Title: DNA-binding response regulator MtrA (mtrA) in Mycolicibacterium smegmatis

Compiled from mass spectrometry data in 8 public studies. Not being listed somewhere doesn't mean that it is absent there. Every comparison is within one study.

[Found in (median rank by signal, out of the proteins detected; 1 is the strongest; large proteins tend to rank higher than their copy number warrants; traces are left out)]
* cultured cells | #400 of 2800 (7 studies, 150 to 1800)

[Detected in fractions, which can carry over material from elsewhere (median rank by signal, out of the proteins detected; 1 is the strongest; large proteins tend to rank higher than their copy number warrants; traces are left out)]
* cultured cells, soluble fraction | #190 of 1600 (1 study)

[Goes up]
* Mycolicibacterium smegmatis MC2 155 cultures grown in 7H9 medium | heat shock 45 °C for 3 h vs 37 °C, wild type | 1.6x (n=3)